# ENSA (Endosulfine alpha), Canis lupus

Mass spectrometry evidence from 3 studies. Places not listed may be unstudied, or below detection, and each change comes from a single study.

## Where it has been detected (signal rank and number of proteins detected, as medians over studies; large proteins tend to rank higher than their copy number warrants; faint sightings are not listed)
endothelial colony-forming cells | #1900 of 7200 (1 study)

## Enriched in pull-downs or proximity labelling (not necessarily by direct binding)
Pals1-APEX2-EGFP with H2O2 (0 min) vs no-peroxide control — streptavidin pull-downs of APEX2 proximity-labelled proteins from MDCK-II cells — quantified only in Pals1 0 min (n=3)
Pals1-APEX2-EGFP (0 min) vs NES-APEX2 control — streptavidin pull-downs of APEX2 proximity-labelled proteins from MDCK-II cells — 2.1× (n=4)

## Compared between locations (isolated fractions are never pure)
duodenum vs stomach — gastrointestinal mucus from dogs — quantified only in Stomach (n=2)